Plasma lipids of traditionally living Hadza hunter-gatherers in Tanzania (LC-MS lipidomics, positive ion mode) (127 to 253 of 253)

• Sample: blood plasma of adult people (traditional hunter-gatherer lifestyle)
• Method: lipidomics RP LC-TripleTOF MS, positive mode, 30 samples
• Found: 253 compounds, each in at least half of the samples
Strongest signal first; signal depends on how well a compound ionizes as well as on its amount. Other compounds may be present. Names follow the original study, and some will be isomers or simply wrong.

TG 54:0; PC 40:3; TG 55:6; TG 55:5; TG 42:1; SM 39:2; CE 16:0; TG 55:3; SM 41:1; DG 36:1; TG 52:7; TG 56:1; DG 32:1; DG 34:3; TG 55:4; LPC 18:3.
DG 38:5; SM 32:2; TG 42:0; LPC 20:2; CE 16:1; LPC 14:0; TG 51:5; PC 42:7; TG 49:0; LPC 15:0; CE 20:2; PC 42:5; TG 58:4; LPC 19:0; SM 35:2; TG 53:6.
CE 22:5; PC 42:8; TG 53:7; LPC 17:1; LPC 22:4; DG 38:4; SM 37:2; DG 38:6; PC 42:9; TG 58:2; TG 42:2; PC 40:8; LPC 20:1; TG 60:10; TG 58:3; PC 36:7.
TG 40:1; PC 33:3; TG 60:9; SM 33:0; SM 32:0; TG 40:0; TG 60:11; DG 36:5; SM 39:0; SM 40:4; TG 55:7; LPC 20:0; TG 55:2; TG 58:11; DG 32:0; CE 22:4.
SM 31:1; TG 58:1; TG 60:8; PC 32:4; PC 42:4; TG 51:6; DG 32:2; TG 60:4; DG 34:0; TG 54:9; DG 40:7; PC 40:10; TG 56:10; SM 43:1; DG 38:3; PC 39:7.
TG 60:3; PC 40:2; PC 41:5; LPC 24:0; CE 17:1; PC 41:6; DG 38:1; SM 30:1; TG 60:12; TG 60:7; PC 32:3; PC 35:5; PC 38:9; DG 40:6; DG 38:2; TG 55:8.
TG 60:6; TG 57:2; SM 33:2; DG 35:1; PE P-42:4; DG 35:2; DG 30:0; DG 36:0; CE 20:1; SM 44:1; PC 29:0; DG 33:1; TG 57:9; DG 38:7; TG 57:1; PC 44:5.
LPE 16:1; TG 62:5; PE 36:0; TG 62:13; DG 26:1; LPC 24:1; DG 34:4; TG 62:4; TG 62:3; LPC 22:1; LPC 22:0; PC 30:3; TG 60:13; TG 62:14; DG 40:3.